Coq9 – Ubiquinone biosynthesis protein COQ9, mitochondrial in Drosophila melanogaster

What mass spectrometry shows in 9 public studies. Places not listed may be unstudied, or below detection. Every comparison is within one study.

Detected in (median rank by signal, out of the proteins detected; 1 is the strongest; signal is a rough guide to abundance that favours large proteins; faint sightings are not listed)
flight muscle  rank 890 of 2200 (1 study)
S2R+ cells  rank 1800 of 4200 (1 study)
head  rank 2300 of 5300 (3 studies, 1900 to 3200)
testis  rank 2400 of 5700 (1 study)
larva  rank 3200 of 5100 (2 studies, 3100 to 3400)
prepupa  rank 4400 of 6900 (1 study)

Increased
dissected guts of adult female Drosophila melanogaster; P. entomophila infection (16 h) vs uninfected: 1.8× (n=5)